## ENTPD4 (Ectonucleoside triphosphate diphosphohydrolase 4), Homo sapiens

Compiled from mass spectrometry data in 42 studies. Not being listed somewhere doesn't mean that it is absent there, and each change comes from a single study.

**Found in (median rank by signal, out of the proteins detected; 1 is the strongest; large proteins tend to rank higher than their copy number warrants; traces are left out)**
* proximal tubular epithelial cells — #3200 of 6400 (1 study)
* induced hepatocytes — #3400 of 5900 (1 study)
* neural stem cells — #5100 of 8400 (2 studies, 4700 to 5400)
* iPSC-derived cardiomyocytes — #4500 of 6500 (3 studies, 3800 to 7500)
* TT cells — #5100 of 8100 (1 study)
* OV231 cells — #4800 of 7200 (1 study)
* placenta barrier model — #4800 of 7000 (1 study)
* OVCAR-3 cells — #4900 of 7300 (1 study)
* prostate cancer organoids — #4800 of 7100 (1 study)
* articular chondrocytes — #5000 of 7200 (1 study)
* NCI-H660 cells — #5800 of 9500 (1 study)
* D283 Med cells — #5800 of 9600 (1 study)
* BE(2)-C cells — #5200 of 7400 (1 study)
* iPSC-derived macrophages — #5900 of 9100 (1 study)
* ARPE-19 cells — #5600 of 8300 (1 study)
* ovarian tumor — #5900 of 8900 (1 study)
* Merkel cell carcinoma xenograft tumor (Homo sapiens with Mus musculus) — #6500 of 11000 (1 study)
* kidney tubular epithelial cells — #6300 of 9200 (1 study)
* embryoid bodies — #6600 of 9500 (1 study)
* induced pluripotent stem cells — #6700 of 9600 (1 study)
* SK-MEL-28 cells — #7300 of 11000 (1 study)
* Huh7 cells — #7400 of 11000 (1 study)

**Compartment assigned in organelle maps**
* Golgi apparatus — iNeurons

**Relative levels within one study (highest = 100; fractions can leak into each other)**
* BT-549 cells 100, SK-BR-3 cells 81, MCF7 cells 75, HCC1187 cells 67, down to HCC70 cells 50
* HCC1419 cells 100, SUM149PT cells 63, T47D cells 63, CAL-51 cells 62, down to BT-20 cells 50
* MOLT-13 cells 100, TALL-104 cells 83, Kasumi-10 cells 81, COG-LL-355h cells 80, down to Jurkat cells 34

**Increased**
* osteogenic induction for 14 days vs growth medium (day 0), mock control cells [human ASC/TERT1 adipose-derived mesenchymal stem cells carrying an empty vector]: 1.7x (n=3)
* embryoid bodies vs iPSCs [embryoid bodies differentiated from human hi12 iPSCs vs human hi12 induced pluripotent stem cells]: 1.6x (n=3)
* embryoid body differentiation vs undifferentiated stem cells [embryoid bodies differentiated from human H9 embryonic stem cells vs human H9 embryonic stem cells]: 1.5x (n=3)
* embryoid body differentiation vs undifferentiated stem cells [embryoid bodies differentiated from human HS980 embryonic stem cells vs human HS980 embryonic stem cells]: 2x (n=3)
* YRDC knockdown vs control knockdown, both in high threonine medium [human GSC456 glioblastoma stem cells]: 1.3x (n=4)
* DMAG-17 (3 days) vs untreated [proliferative early-passage human IMR90 lung fibroblasts]: 1.6x (n=3)
* induced hepatocytes vs iPSCs, both control [induced hepatocytes differentiated from human iPSCs in culture vs human induced pluripotent stem cells]: 2.4x (n=5)
* day 1 vs day 0 of neuronal differentiation [H9 human embryonic stem cells differentiating into induced neurons by NGN2 induction]: 1.9x (n=2)
* day 2 vs day 0 of neuronal differentiation [H9 human embryonic stem cells differentiating into induced neurons by NGN2 induction]: 2.6x (n=2)
* day 4 vs day 0 of neuronal differentiation [H9 human embryonic stem cells differentiating into induced neurons by NGN2 induction]: 3.4x (n=2)
* day 6 vs day 0 of neuronal differentiation [H9 human embryonic stem cells differentiating into induced neurons by NGN2 induction]: 2.7x (n=2); this study has 3 more such comparisons
* ATG12 knockout vs wild type [human H9 embryonic stem cell-derived induced neurons at day 20 of differentiation]: 1.5x (n=4)
* day 17 of differentiation vs day 0 [human induced pluripotent stem cells differentiated into keratinocytes in culture]: 2.7x (n=5)
* day 3 of neuronal differentiation vs undifferentiated iPSCs [human KOLF2.1J iPSCs differentiated into neurons in culture]: 2.3x (n=5)
* day 4 of differentiation vs day 0 iPSCs [human Ff-I01 iPSCs differentiated into hepatocyte-like cells in 2D culture]: 1.7x (n=2)
* day 7 of differentiation vs day 0 iPSCs [human Ff-I01 iPSCs differentiated into hepatocyte-like cells in 2D culture]: 2.4x (n=3)
* day 9 of differentiation vs day 0 iPSCs [human Ff-I01 iPSCs differentiated into hepatocyte-like cells in 2D culture]: 2.8x (n=3)
* day 11 of differentiation vs day 0 iPSCs [human Ff-I01 iPSCs differentiated into hepatocyte-like cells in 2D culture]: 2.9x (n=3); this study has 3 more such comparisons
* ATP6V1E1 knockdown vs non-targeting control [lysosomes isolated by Lyso-IP from human K562 CRISPRi cells (total lysosomal extract)]: 1.7x (n=3)
* 10 nM R1881 vs ethanol vehicle [human LNCaP cells grown in charcoal-stripped serum medium]: 2x (n=3)
* compound T (48 h) vs DMSO [human LNCaP cells]: 1.6x (n=3)
* vvDD-IL2 vaccinia virus infection vs mock [human PANC-1 pancreatic carcinoma cells]: 1.3x (n=4)
* 2% DMSO vs N2B27 medium without DMSO [human naive pluripotent stem cells differentiated in 2D culture toward trophectoderm]: 2.8x

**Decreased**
* LPS (24 h) vs untreated [differentiated polarized monolayers of human ARPE-19 cells]: 1.8x (n=3)
* SARS-CoV-2 infection (24 h) vs mock [human Calu-3 cells]: 1.5x (n=3)
* hypoxia (1% O2, 1 week) vs normoxia (21% O2) [human HEK293 wild-type cells]: quantified only in Normoxia (n=3)
* ZNF217 knockout vs wild type [human RC-K8 lymphoma cell clones]: 2x (n=4)
* differentiation for 10 days vs undifferentiated, wild type [human SH-SY5Y neuroblastoma cells]: 2.7x (n=3)

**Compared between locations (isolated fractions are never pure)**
* late vs early endosomes, infected without amphotericin B [Homo sapiens A549 cells]: 2.2x lower (n=3)
* membrane/organelle fraction vs cytosol, resting cells [Homo sapiens CD4+ T cells]: 3.5x higher (n=3)